**si:dkey-165n16.1, Sulfurtransferase in Danio rerio**

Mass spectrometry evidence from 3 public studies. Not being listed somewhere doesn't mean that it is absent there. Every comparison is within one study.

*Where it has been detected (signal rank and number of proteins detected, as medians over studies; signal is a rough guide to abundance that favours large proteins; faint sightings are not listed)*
  ventricle	no. 2300 of 5000 (1 study)
  larval trunk	no. 2900 of 5700 (1 study)
  atrium	no. 3000 of 5300 (1 study)
  larva	no. 3900 of 6000 (1 study)